**Escherichia coli ybdH (Uncharacterized oxidoreductase YbdH)**

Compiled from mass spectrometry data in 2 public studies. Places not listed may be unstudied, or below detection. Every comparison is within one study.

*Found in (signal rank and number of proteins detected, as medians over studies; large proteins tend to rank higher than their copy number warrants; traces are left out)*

- cultured cells	#1700 of 2700 (1 study)

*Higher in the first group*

- K4M* strain vs K4e parental strain, during mevalonate production [engineered formatotrophic Escherichia coli K4 strains carrying the mevalonate pathway plasmid]: 2.5-fold (n=4)
- evolved K4Me1 vs K4e parental strain, during mevalonate production [engineered formatotrophic Escherichia coli K4 strains carrying the mevalonate pathway plasmid]: 4.5-fold (n=4)
- evolved K4Me2 vs K4e parental strain, during mevalonate production [engineered formatotrophic Escherichia coli K4 strains carrying the mevalonate pathway plasmid]: 12-fold (n=4)
- evolved K4Me2 vs K4e parental strain [engineered formatotrophic Escherichia coli K4 strains]: 2.4-fold (n=3)